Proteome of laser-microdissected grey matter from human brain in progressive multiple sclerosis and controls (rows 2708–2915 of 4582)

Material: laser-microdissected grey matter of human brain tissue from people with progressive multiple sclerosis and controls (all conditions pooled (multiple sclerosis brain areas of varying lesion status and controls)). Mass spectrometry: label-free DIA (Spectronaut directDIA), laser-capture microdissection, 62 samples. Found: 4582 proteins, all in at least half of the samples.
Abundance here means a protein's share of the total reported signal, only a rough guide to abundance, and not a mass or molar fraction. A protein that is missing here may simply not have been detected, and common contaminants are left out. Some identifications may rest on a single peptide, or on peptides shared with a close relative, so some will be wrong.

2708. SUOX: 34 ppm
2709. SAE1: 34 ppm
2710. CHMP1B: 34 ppm
2711. PTP4A2: 34 ppm
2712. TRAPPC9: 34 ppm
2713. TMED2: 34 ppm
2714. PPP1R14A: 34 ppm
2715. FGF12: 34 ppm
2716. FAM81A: 34 ppm
2717. CHD4: 34 ppm
2718. TTR: 34 ppm
2719. CRK: 34 ppm
2720. VPS52: 34 ppm
2721. STS: 34 ppm
2722. DRG2: 34 ppm
2723. RIC8A: 34 ppm
2724. SYT11: 34 ppm
2725. PLXNB2: 34 ppm
2726. DIP2B: 34 ppm
2727. CAMSAP1: 34 ppm
2728. PLIN3: 34 ppm
2729. CHID1: 34 ppm
2730. LYSMD1: 34 ppm
2731. UCHL5: 34 ppm
2732. CPNE1: 34 ppm
2733. CALB1: 34 ppm
2734. PLCL2: 34 ppm
2735. ISYNA1: 34 ppm
2736. EIF3D: 34 ppm
2737. GABRG2: 34 ppm
2738. EIF2A: 34 ppm
2739. PLAA: 34 ppm
2740. PCDH7: 34 ppm
2741. EIF3I: 34 ppm
2742. SLC35A4: 34 ppm
2743. CRELD1: 34 ppm
2744. TOMM40L: 34 ppm
2745. TCHH: 34 ppm
2746. HSD17B8: 34 ppm
2747. RNF170: 34 ppm
2748. ETF1: 34 ppm
2749. ITM2C: 34 ppm
2750. ERC1: 34 ppm
2751. CMC1: 34 ppm
2752. CELF2: 34 ppm
2753. DNAJA4: 34 ppm
2754. MPDU1: 34 ppm
2755. TXNDC5: 34 ppm
2756. ISCA2: 34 ppm
2757. APBB1: 34 ppm
2758. EGFR: 33 ppm
2759. ACSL4: 33 ppm
2760. HSBP1: 33 ppm
2761. PEF1: 33 ppm
2762. TTC9B: 33 ppm
2763. OSTF1: 33 ppm
2764. PPP2R5A: 33 ppm
2765. SLC41A3: 33 ppm
2766. LMO7: 33 ppm
2767. EXOC1: 33 ppm
2768. SNRPA1: 33 ppm
2769. CD55: 33 ppm
2770. EMC2: 33 ppm
2771. CLPP: 33 ppm
2772. FXN: 33 ppm
2773. PCBD2: 33 ppm
2774. NCCRP1: 33 ppm
2775. TKFC: 33 ppm
2776. CLYBL: 33 ppm
2777. DEK: 33 ppm
2778. AKAP7: 33 ppm
2779. SRSF4: 33 ppm
2780. LRRC73: 33 ppm
2781. SPCS3: 33 ppm
2782. OGFR: 33 ppm
2783. NID2: 33 ppm
2784. FGF1: 33 ppm
2785. CPSF6: 33 ppm
2786. MRTFB: 33 ppm
2787. GGA3: 33 ppm
2788. RAB3B: 33 ppm
2789. TMEM177: 33 ppm
2790. C12orf57: 33 ppm
2791. DDX23: 33 ppm
2792. WARS2: 33 ppm
2793. ARHGAP21: 33 ppm
2794. ABHD14B: 33 ppm
2795. LMBRD2: 33 ppm
2796. FBLL1: 32 ppm
2797. HNRNPF: 32 ppm
2798. TBCC: 32 ppm
2799. REEP1: 32 ppm
2800. ATG9A: 32 ppm
2801. TAMM41: 32 ppm
2802. LRRC8A: 32 ppm
2803. TMED9: 32 ppm
2804. BTF3L4: 32 ppm
2805. TBCK: 32 ppm
2806. NQO1: 32 ppm
2807. SERPINB9: 32 ppm
2808. PTPRN: 32 ppm
2809. ACSL1: 32 ppm
2810. HTRA1: 32 ppm
2811. PDE6D: 32 ppm
2812. SHOC2: 32 ppm
2813. BCAP29: 32 ppm
2814. CDV3: 32 ppm
2815. PRRT3: 32 ppm
2816. ITIH4: 32 ppm
2817. GSTK1: 32 ppm
2818. WDR91: 32 ppm
2819. YKT6: 32 ppm
2820. RPS15: 32 ppm
2821. PKP4: 32 ppm
2822. WASHC2C/WASHC2A: 32 ppm
2823. FBXO41: 32 ppm
2824. PRELP: 32 ppm
2825. SFXN4: 32 ppm
2826. HDAC11: 32 ppm
2827. LETMD1: 32 ppm
2828. MAGOH: 32 ppm
2829. RSL1D1: 32 ppm
2830. NLRX1: 32 ppm
2831. FAM131B: 32 ppm
2832. SLC7A14: 32 ppm
2833. VPS33B: 31 ppm
2834. VWA5A: 31 ppm
2835. CCK: 31 ppm
2836. SAA1: 31 ppm
2837. DHRS2: 31 ppm
2838. EIF3F: 31 ppm
2839. MAPK9: 31 ppm
2840. SHMT1: 31 ppm
2841. PPAT: 31 ppm
2842. MARK1: 31 ppm
2843. RAB11FIP5: 31 ppm
2844. BBOX1: 31 ppm
2845. KIAA1549: 31 ppm
2846. RUNDC3A: 31 ppm
2847. RAB9B: 31 ppm
2848. EVL: 31 ppm
2849. OSGEP: 31 ppm
2850. PBDC1: 31 ppm
2851. TMED5: 31 ppm
2852. ATG16L1: 31 ppm
2853. LDHD: 31 ppm
2854. CACNA1B: 31 ppm
2855. RBM8A: 31 ppm
2856. VPS13C: 31 ppm
2857. ITGA7: 31 ppm
2858. EIF3L: 31 ppm
2859. EHD2: 31 ppm
2860. GRN: 31 ppm
2861. RASA1: 31 ppm
2862. KIAA1671: 31 ppm
2863. SAR1B: 31 ppm
2864. SRSF11: 31 ppm
2865. STAM2: 31 ppm
2866. SEC62: 31 ppm
2867. SOD3: 31 ppm
2868. THTPA: 30 ppm
2869. GRIA4: 30 ppm
2870. SRPRB: 30 ppm
2871. HNRNPLL: 30 ppm
2872. CHMP2A: 30 ppm
2873. AGPAT1: 30 ppm
2874. EIF4E: 30 ppm
2875. ARRB2: 30 ppm
2876. P2RX7: 30 ppm
2877. CTNNA1: 30 ppm
2878. IGHV3-74: 30 ppm
2879. RMND1: 30 ppm
2880. ARFGEF3: 30 ppm
2881. JAM2: 30 ppm
2882. SERPING1: 30 ppm
2883. KIFAP3: 30 ppm
2884. IPCEF1: 30 ppm
2885. PHLDA3: 30 ppm
2886. TCP11L1: 30 ppm
2887. GABRA2: 30 ppm
2888. ATG7: 30 ppm
2889. IGSF9B: 30 ppm
2890. SLC39A10: 30 ppm
2891. KNG1: 30 ppm
2892. SLC16A1: 30 ppm
2893. GLS2: 30 ppm
2894. CMPK2: 30 ppm
2895. TACO1: 30 ppm
2896. NOP56: 30 ppm
2897. CPT1A: 30 ppm
2898. ANXA4: 30 ppm
2899. KIF1A: 30 ppm
2900. SAFB: 30 ppm
2901. LRG1: 30 ppm
2902. BPHL: 30 ppm
2903. RABGEF1: 30 ppm
2904. SNX9: 30 ppm
2905. SRRM2: 30 ppm
2906. SIPA1L1: 30 ppm
2907. STIM1: 30 ppm
2908. SRSF9: 30 ppm
2909. TRAPPC2L: 30 ppm
2910. CABP1: 29 ppm
2911. CCDC127: 29 ppm
2912. FRRS1L: 29 ppm
2913. C2CD5: 29 ppm
2914. S100A4: 29 ppm
2915. DYNLT3: 29 ppm